Title: Gallus gallus SEPTIN6 – Septin [A0A1L1RNQ9]

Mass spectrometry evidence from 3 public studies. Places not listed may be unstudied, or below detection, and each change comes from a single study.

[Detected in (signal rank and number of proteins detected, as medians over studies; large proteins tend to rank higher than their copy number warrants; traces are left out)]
brain | rank 620 of 6300 (1 study)
DT40 cells | rank 840 of 4100 (1 study)
liver | rank 2400 of 5300 (1 study)

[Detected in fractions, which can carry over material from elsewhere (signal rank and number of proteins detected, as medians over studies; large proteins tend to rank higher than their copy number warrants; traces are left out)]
DT40 cells, chromatin | rank 1000 of 5700 (1 study)